crygs3, Crystallin, gamma S3, Danio rerio

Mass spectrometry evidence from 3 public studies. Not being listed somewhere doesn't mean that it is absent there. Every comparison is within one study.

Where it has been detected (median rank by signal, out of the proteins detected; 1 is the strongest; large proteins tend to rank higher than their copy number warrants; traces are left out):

- eye	#36 of 1700 (2 studies, 24 to 48)

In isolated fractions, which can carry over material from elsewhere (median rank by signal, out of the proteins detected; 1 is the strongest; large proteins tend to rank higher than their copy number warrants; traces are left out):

- lens, nucleus	#16 of 1500 (1 study)
- lens, cortex	#19 of 1600 (1 study)